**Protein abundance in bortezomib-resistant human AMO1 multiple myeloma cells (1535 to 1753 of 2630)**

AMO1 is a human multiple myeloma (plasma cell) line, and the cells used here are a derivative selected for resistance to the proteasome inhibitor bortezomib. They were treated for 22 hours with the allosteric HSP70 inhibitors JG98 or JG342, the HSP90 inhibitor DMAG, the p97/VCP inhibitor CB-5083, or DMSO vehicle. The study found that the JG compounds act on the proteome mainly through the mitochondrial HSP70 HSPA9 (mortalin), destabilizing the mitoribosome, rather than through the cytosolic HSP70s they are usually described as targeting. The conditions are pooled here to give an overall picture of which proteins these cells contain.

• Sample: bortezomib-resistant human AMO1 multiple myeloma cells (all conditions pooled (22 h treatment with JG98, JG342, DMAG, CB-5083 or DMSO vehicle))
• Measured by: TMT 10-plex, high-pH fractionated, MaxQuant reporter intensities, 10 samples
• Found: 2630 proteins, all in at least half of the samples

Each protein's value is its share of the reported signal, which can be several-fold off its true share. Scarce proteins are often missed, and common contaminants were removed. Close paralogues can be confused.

1535. DDT/DDTL D-dopachrome decarboxylase [85 ppm]
1536. SMARCA4 SWI/SNF-related matrix-associated actin-dependent regulator of chromatin subfamily A member 4 [85 ppm]
1537. GGT1/GGT3P Glutathione hydrolase 1 proenzyme [85 ppm]
1538. DHX30 ATP-dependent RNA helicase DHX30 [85 ppm]
1539. KDM2A Lysine-specific demethylase 2A [85 ppm]
1540. IVD Isovaleryl-CoA dehydrogenase, mitochondrial [84 ppm]
1541. NOL10 Nucleolar protein 10 [84 ppm]
1542. CRKL Crk-like protein [84 ppm]
1543. MRPS33 Small ribosomal subunit protein mS33 [84 ppm]
1544. DHX38 Pre-mRNA-splicing factor ATP-dependent RNA helicase PRP16 [83 ppm]
1545. UTP20 Small subunit processome component 20 homolog [83 ppm]
1546. NIPBL Nipped-B-like protein [82 ppm]
1547. TARS2 Threonine--tRNA ligase, mitochondrial [82 ppm]
1548. SLC1A5 Neutral amino acid transporter B(0) [82 ppm]
1549. RPA1 Replication protein A 70 kDa DNA-binding subunit [81 ppm]
1550. ABCF3 ATP-binding cassette sub-family F member 3 [81 ppm]
1551. SH3GLB1 Endophilin-B1 [81 ppm]
1552. ISY1 Pre-mRNA-splicing factor ISY1 homolog [81 ppm]
1553. UTP14A U3 small nucleolar RNA-associated protein 14 homolog A [81 ppm]
1554. MAGOH/MAGOHB Protein mago nashi homolog [81 ppm]
1555. GFPT1 Glutamine--fructose-6-phosphate aminotransferase [isomerizing] 1 [81 ppm]
1556. WDR87 WD repeat-containing protein 87 [81 ppm]
1557. NUP155 Nuclear pore complex protein Nup155 [81 ppm]
1558. MRPL4 Large ribosomal subunit protein uL4m [81 ppm]
1559. ORC2 Origin recognition complex subunit 2 [81 ppm]
1560. AGO2 Protein argonaute-2 [81 ppm]
1561. BZW2 eIF5-mimic protein 1 [81 ppm]
1562. DBI Acyl-CoA-binding protein [80 ppm]
1563. RBIS Ribosomal biogenesis factor [80 ppm]
1564. CBX1 Chromobox protein homolog 1 [80 ppm]
1565. CCDC43 Coiled-coil domain-containing protein 43 [80 ppm]
1566. STAU1 Double-stranded RNA-binding protein Staufen homolog 1 [80 ppm]
1567. PSMB5 Proteasome subunit beta type-5 [80 ppm]
1568. SMNDC1 Survival of motor neuron-related-splicing factor 30 [80 ppm]
1569. GTF3A Transcription factor IIIA [80 ppm]
1570. PRKCA Protein kinase C alpha type [80 ppm]
1571. IRF2BP2 Interferon regulatory factor 2-binding protein 2 [79 ppm]
1572. HDAC1 Histone deacetylase 1 [79 ppm]
1573. PEA15 Astrocytic phosphoprotein PEA-15 [79 ppm]
1574. HSPA14 Heat shock 70 kDa protein 14 [79 ppm]
1575. MICOS13 MICOS complex subunit MIC13 [79 ppm]
1576. EBNA1BP2 Probable rRNA-processing protein EBP2 [79 ppm]
1577. GNG7 Guanine nucleotide-binding protein G(I)/G(S)/G(O) subunit gamma-7 [78 ppm]
1578. PCCA Propionyl-CoA carboxylase alpha chain, mitochondrial [78 ppm]
1579. NDUFAF4 NADH dehydrogenase [ubiquinone] 1 alpha subcomplex assembly factor 4 [78 ppm]
1580. MRPL1 Large ribosomal subunit protein uL1m [78 ppm]
1581. EMC4 ER membrane protein complex subunit 4 [78 ppm]
1582. FAM107B Protein FAM107B [78 ppm]
1583. MSH2 DNA mismatch repair protein Msh2 [78 ppm]
1584. MDC1 Mediator of DNA damage checkpoint protein 1 [77 ppm]
1585. GOLGA2 Golgin subfamily A member 2 [77 ppm]
1586. TRADD Tumor necrosis factor receptor type 1-associated DEATH domain protein [77 ppm]
1587. CUL2 Cullin-2 [77 ppm]
1588. MARCKS Myristoylated alanine-rich C-kinase substrate [77 ppm]
1589. PML Protein PML [77 ppm]
1590. PCBD1 Pterin-4-alpha-carbinolamine dehydratase [77 ppm]
1591. AAMP Angio-associated migratory cell protein [77 ppm]
1592. RCC1 Regulator of chromosome condensation [77 ppm]
1593. DUSP12 Dual specificity protein phosphatase 12 [77 ppm]
1594. NEMF Ribosome quality control complex subunit NEMF [77 ppm]
1595. ACOT1/ACOT2 Acyl-coenzyme A thioesterase 1 [77 ppm]
1596. IRF2BPL Probable E3 ubiquitin-protein ligase IRF2BPL [76 ppm]
1597. AKR1B1 Aldo-keto reductase family 1 member B1 [76 ppm]
1598. UBXN1 UBX domain-containing protein 1 [76 ppm]
1599. KLHDC4 Kelch domain-containing protein 4 [76 ppm]
1600. ECPAS Proteasome adapter and scaffold protein ECM29 [76 ppm]
1601. RPUSD2 Pseudouridylate synthase RPUSD2 [76 ppm]
1602. HTRA2 Serine protease HTRA2, mitochondrial [76 ppm]
1603. SLC7A5 Large neutral amino acids transporter small subunit 1 [76 ppm]
1604. GSS Glutathione synthetase [76 ppm]
1605. AP3D1 AP-3 complex subunit delta-1 [76 ppm]
1606. GADD45GIP1 Large ribosomal subunit protein mL64 [76 ppm]
1607. CERT1 Ceramide transfer protein [76 ppm]
1608. RBM15 RNA-binding protein 15 [75 ppm]
1609. TFIP11 Tuftelin-interacting protein 11 [75 ppm]
1610. AMPD2 AMP deaminase 2 [75 ppm]
1611. DNAJC9 DnaJ homolog subfamily C member 9 [75 ppm]
1612. RPRD1A Regulation of nuclear pre-mRNA domain-containing protein 1A [75 ppm]
1613. ORC6 Origin recognition complex subunit 6 [75 ppm]
1614. DNM2/DNM1 Dynamin-2 [75 ppm]
1615. GLRX3 Glutaredoxin-3 [75 ppm]
1616. MRPL3 Large ribosomal subunit protein uL3m [75 ppm]
1617. ISG20L2 Interferon-stimulated 20 kDa exonuclease-like 2 [74 ppm]
1618. ARMC6 Armadillo repeat-containing protein 6 [74 ppm]
1619. NOL8 Nucleolar protein 8 [74 ppm]
1620. NCOA5 Nuclear receptor coactivator 5 [74 ppm]
1621. MRE11 Double-strand break repair protein MRE11 [74 ppm]
1622. MRTO4 mRNA turnover protein 4 homolog [74 ppm]
1623. WDR74 WD repeat-containing protein 74 [74 ppm]
1624. CEP170 Centrosomal protein of 170 kDa [74 ppm]
1625. ARID3A AT-rich interactive domain-containing protein 3A [74 ppm]
1626. RIDA 2-iminobutanoate/2-iminopropanoate deaminase [74 ppm]
1627. THUMPD3 tRNA (guanine(6)-N(2))-methyltransferase THUMP3 [74 ppm]
1628. P4HA1 Prolyl 4-hydroxylase subunit alpha-1 [73 ppm]
1629. UHRF2 E3 ubiquitin-protein ligase UHRF2 [73 ppm]
1630. YBX1 Y-box-binding protein 1 [73 ppm]
1631. DFFA DNA fragmentation factor subunit alpha [73 ppm]
1632. PRKAA1 5'-AMP-activated protein kinase catalytic subunit alpha-1 [73 ppm]
1633. RNF20 E3 ubiquitin-protein ligase BRE1A [73 ppm]
1634. ATP2A3 Sarcoplasmic/endoplasmic reticulum calcium ATPase 3 [73 ppm]
1635. HOMER2 Homer protein homolog 2 [73 ppm]
1636. UBA3 NEDD8-activating enzyme E1 catalytic subunit [73 ppm]
1637. HSD17B4 Peroxisomal multifunctional enzyme type 2 [73 ppm]
1638. CISD2 CDGSH iron-sulfur domain-containing protein 2 [72 ppm]
1639. SERF2 Small EDRK-rich factor 2 [72 ppm]
1640. LSM3 U6 snRNA-associated Sm-like protein LSm3 [72 ppm]
1641. RACGAP1 Rac GTPase-activating protein 1 [72 ppm]
1642. POLR1G DNA-directed RNA polymerase I subunit RPA34 [72 ppm]
1643. BHLHA15 Class A basic helix-loop-helix protein 15 [72 ppm]
1644. HMG20A High mobility group protein 20A [72 ppm]
1645. UTP11 Probable U3 small nucleolar RNA-associated protein 11 [72 ppm]
1646. MVP Major vault protein [71 ppm]
1647. DCAF13 DDB1- and CUL4-associated factor 13 [71 ppm]
1648. PPM1A Protein phosphatase 1A [71 ppm]
1649. BID BH3-interacting domain death agonist [71 ppm]
1650. SPTY2D1 Protein SPT2 homolog [71 ppm]
1651. LIG1 DNA ligase 1 [71 ppm]
1652. TPD52L2 Tumor protein D54 [71 ppm]
1653. ECH1 Delta(3,5)-Delta(2,4)-dienoyl-CoA isomerase, mitochondrial [71 ppm]
1654. GSE1 Genetic suppressor element 1 [71 ppm]
1655. ACAP2 Arf-GAP with coiled-coil, ANK repeat and PH domain-containing protein 2 [71 ppm]
1656. YME1L1 ATP-dependent zinc metalloprotease YME1L1 [71 ppm]
1657. MPST 3-mercaptopyruvate sulfurtransferase [70 ppm]
1658. MYEF2 Myelin expression factor 2 [70 ppm]
1659. RFX5 DNA-binding protein RFX5 [70 ppm]
1660. REPS1 RalBP1-associated Eps domain-containing protein 1 [70 ppm]
1661. PGM1 Phosphoglucomutase-1 [70 ppm]
1662. GMPR2 GMP reductase 2 [70 ppm]
1663. LNPK Endoplasmic reticulum junction formation protein lunapark [70 ppm]
1664. CD70 CD70 antigen [69 ppm]
1665. MAPK1 Mitogen-activated protein kinase 1 [69 ppm]
1666. AP2A1 AP-2 complex subunit alpha-1 [69 ppm]
1667. SRSF11 Serine/arginine-rich splicing factor 11 [69 ppm]
1668. VTA1 Vacuolar protein sorting-associated protein VTA1 homolog [69 ppm]
1669. CTSD Cathepsin D [69 ppm]
1670. APMAP Adipocyte plasma membrane-associated protein [69 ppm]
1671. GMEB2 Glucocorticoid modulatory element-binding protein 2 [68 ppm]
1672. CLPX ATP-dependent clpX-like chaperone, mitochondrial [68 ppm]
1673. TOMM20 Mitochondrial import receptor subunit TOM20 homolog [68 ppm]
1674. MCEE Methylmalonyl-CoA epimerase, mitochondrial [67 ppm]
1675. EXOSC4 Exosome complex component RRP41 [67 ppm]
1676. GTF2B Transcription initiation factor IIB [67 ppm]
1677. ARL6IP4 ADP-ribosylation factor-like protein 6-interacting protein 4 [67 ppm]
1678. DDX52 Probable ATP-dependent RNA helicase DDX52 [67 ppm]
1679. ETF1 Eukaryotic peptide chain release factor subunit 1 [67 ppm]
1680. ZZEF1 Zinc finger ZZ-type and EF-hand domain-containing protein 1 [67 ppm]
1681. CGGBP1 CGG triplet repeat-binding protein 1 [67 ppm]
1682. RHOC Rho-related GTP-binding protein RhoC [67 ppm]
1683. GNB1 Guanine nucleotide-binding protein G(I)/G(S)/G(T) subunit beta-1 [67 ppm]
1684. ZNRD2 Protein ZNRD2 [67 ppm]
1685. DCAF1 DDB1- and CUL4-associated factor 1 [66 ppm]
1686. STK26 Serine/threonine-protein kinase 26 [66 ppm]
1687. BAG6 Large proline-rich protein BAG6 [66 ppm]
1688. TRMT1 tRNA (guanine(26)-N(2))-dimethyltransferase [66 ppm]
1689. ATP2B4 Plasma membrane calcium-transporting ATPase 4 [66 ppm]
1690. LYPLA1 Acyl-protein thioesterase 1 [66 ppm]
1691. CSTB Cystatin-B [66 ppm]
1692. GFUS GDP-L-fucose synthase [66 ppm]
1693. CTR9 RNA polymerase-associated protein CTR9 homolog [66 ppm]
1694. DRG2 Developmentally-regulated GTP-binding protein 2 [66 ppm]
1695. PRP4K Serine/threonine-protein kinase PRP4 homolog [65 ppm]
1696. NFKB2 Nuclear factor NF-kappa-B p100 subunit [65 ppm]
1697. KIF22 Kinesin-like protein KIF22 [65 ppm]
1698. DCTN4 Dynactin subunit 4 [65 ppm]
1699. IREB2 Iron-responsive element-binding protein 2 [65 ppm]
1700. PNKP Bifunctional polynucleotide phosphatase/kinase [65 ppm]
1701. CD2BP2 CD2 antigen cytoplasmic tail-binding protein 2 [65 ppm]
1702. ATP6V1B2 V-type proton ATPase subunit B, brain isoform [65 ppm]
1703. PBRM1 Protein polybromo-1 [65 ppm]
1704. CMAS N-acylneuraminate cytidylyltransferase [65 ppm]
1705. PSMB2 Proteasome subunit beta type-2 [65 ppm]
1706. IQGAP2 Ras GTPase-activating-like protein IQGAP2 [64 ppm]
1707. SCLY Selenocysteine lyase [64 ppm]
1708. INPP5D Phosphatidylinositol 3,4,5-trisphosphate 5-phosphatase 1 [64 ppm]
1709. SCAF1 Splicing factor, arginine/serine-rich 19 [64 ppm]
1710. TAPBP Tapasin [64 ppm]
1711. PARN Poly(A)-specific ribonuclease PARN [64 ppm]
1712. SLBP Histone RNA hairpin-binding protein [64 ppm]
1713. PPIL3 Peptidyl-prolyl cis-trans isomerase-like 3 [64 ppm]
1714. CMC1 COX assembly mitochondrial protein homolog [64 ppm]
1715. LSM12 Protein LSM12 [63 ppm]
1716. SCP2 Sterol carrier protein 2 [63 ppm]
1717. ABHD11 sn-1-specific diacylglycerol lipase ABHD11 [63 ppm]
1718. STX17 Syntaxin-17 [63 ppm]
1719. GRHPR Glyoxylate reductase/hydroxypyruvate reductase [63 ppm]
1720. SEC62 Translocation protein SEC62 [63 ppm]
1721. CUL3 Cullin-3 [63 ppm]
1722. GPT2 Alanine aminotransferase 2 [63 ppm]
1723. PRDX3 Thioredoxin-dependent peroxide reductase, mitochondrial [63 ppm]
1724. ARHGEF1 Rho guanine nucleotide exchange factor 1 [63 ppm]
1725. CCNB1 G2/mitotic-specific cyclin-B1 [63 ppm]
1726. CNOT3 CCR4-NOT transcription complex subunit 3 [63 ppm]
1727. ISOC2 Isochorismatase domain-containing protein 2 [63 ppm]
1728. WIPF1 WAS/WASL-interacting protein family member 1 [63 ppm]
1729. MRPS23 Small ribosomal subunit protein mS23 [63 ppm]
1730. FTSJ3 pre-rRNA 2'-O-ribose RNA methyltransferase FTSJ3 [62 ppm]
1731. PBK Lymphokine-activated killer T-cell-originated protein kinase [62 ppm]
1732. PPAN Suppressor of SWI4 1 homolog [62 ppm]
1733. FADD FAS-associated death domain protein [62 ppm]
1734. GPAT4 Glycerol-3-phosphate acyltransferase 4 [62 ppm]
1735. MEAF6 Chromatin modification-related protein MEAF6 [62 ppm]
1736. CCDC51 Mitochondrial potassium channel [62 ppm]
1737. AP1M1/AP1M2 AP-1 complex subunit mu-1 [62 ppm]
1738. ADK Adenosine kinase [61 ppm]
1739. HMGN1 Non-histone chromosomal protein HMG-14 [61 ppm]
1740. SMARCC1 SWI/SNF complex subunit SMARCC1 [61 ppm]
1741. ACO1 Cytoplasmic aconitate hydratase [61 ppm]
1742. DCTD Deoxycytidylate deaminase [61 ppm]
1743. HOMER3 Homer protein homolog 3 [61 ppm]
1744. HARS2 Histidine--tRNA ligase, mitochondrial [61 ppm]
1745. POLR2K DNA-directed RNA polymerases I, II, and III subunit RPABC4 [60 ppm]
1746. SRRM1 Serine/arginine repetitive matrix protein 1 [60 ppm]
1747. AKAP8 A-kinase anchor protein 8 [60 ppm]
1748. NDUFS5 NADH dehydrogenase [ubiquinone] iron-sulfur protein 5 [60 ppm]
1749. DNTTIP2 Deoxynucleotidyltransferase terminal-interacting protein 2 [60 ppm]
1750. NEPRO Nucleolus and neural progenitor protein [60 ppm]
1751. BCAS2 Pre-mRNA-splicing factor SPF27 [59 ppm]
1752. DDX47 Probable ATP-dependent RNA helicase DDX47 [59 ppm]
1753. NUBP2 Cytosolic Fe-S cluster assembly factor NUBP2 [59 ppm]